nusA Transcription termination/antitermination protein NusA, Rhizobium favelukesii

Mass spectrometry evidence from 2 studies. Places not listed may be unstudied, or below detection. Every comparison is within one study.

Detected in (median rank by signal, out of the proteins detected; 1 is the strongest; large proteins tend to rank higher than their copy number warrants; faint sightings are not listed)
- cultured cells	no. 170 of 3300 (1 study)

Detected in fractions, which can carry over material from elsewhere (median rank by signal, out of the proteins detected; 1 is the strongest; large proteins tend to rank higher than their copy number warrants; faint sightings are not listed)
- cultured cells, cytosol	no. 71 of 1800 (1 study)
- cultured cells, membranes	no. 210 of 2800 (1 study)